== Vaccinia virus OPG162 (Protein OPG162) [P24761] ==

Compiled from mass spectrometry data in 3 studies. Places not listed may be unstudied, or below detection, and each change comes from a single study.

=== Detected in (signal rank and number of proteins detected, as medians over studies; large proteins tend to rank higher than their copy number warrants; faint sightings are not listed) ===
HFFF-TERT fibroblasts (Homo sapiens with Vaccinia virus)  rank 470 of 7200 (1 study)

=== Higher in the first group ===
human HFFF-TERT fibroblasts | vaccinia virus 6 h vs 18 h mock | 2.8× (n=3)
human HFFF-TERT fibroblasts | vaccinia virus 8 h vs 18 h mock | 10× (n=3)
human HFFF-TERT fibroblasts | vaccinia virus 12 h vs 18 h mock | 24× (n=3)
human HFFF-TERT fibroblasts | vaccinia virus 18 h vs 18 h mock | 43× (n=3)
human HFFF-TERT fibroblasts, cell-surface glycoprotein enrichment | vaccinia virus infection (18 h) vs mock | 25× (n=2)
human PANC-1 pancreatic carcinoma cells | vvDD-IL15 vaccinia virus infection vs mock | 6.7× (n=4)
human PANC-1 pancreatic carcinoma cells | vvDD-IL2 vaccinia virus infection vs mock | 8.1× (n=4)

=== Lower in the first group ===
human HFFF-TERT fibroblasts | MG132 (from 2 h after infection) vs no MG132, in vaccinia virus infection at 12 h | 4.3× (n=3)

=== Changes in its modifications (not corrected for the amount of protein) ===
S3 phosphorylation (P24761): human PANC-1 pancreatic carcinoma cells | vvDD-IL2 vaccinia virus infection vs mock | 3.7× higher (n=4)